Title: PA5407, Cell division protein ZapA in Pseudomonas aeruginosa

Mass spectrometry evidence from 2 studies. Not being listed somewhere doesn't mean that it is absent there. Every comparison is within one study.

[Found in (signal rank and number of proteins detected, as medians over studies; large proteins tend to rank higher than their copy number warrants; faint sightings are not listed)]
  cultured cells	rank 2100 of 3300 (1 study)
  cultured cells (Pseudomonas aeruginosa with Pseudomonas phage phiKZ)	rank 2300 of 3300 (1 study)

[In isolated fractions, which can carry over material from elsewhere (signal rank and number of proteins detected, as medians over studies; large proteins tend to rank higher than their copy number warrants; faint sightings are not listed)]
  cultured cells, soluble fraction	rank 600 of 2200 (1 study)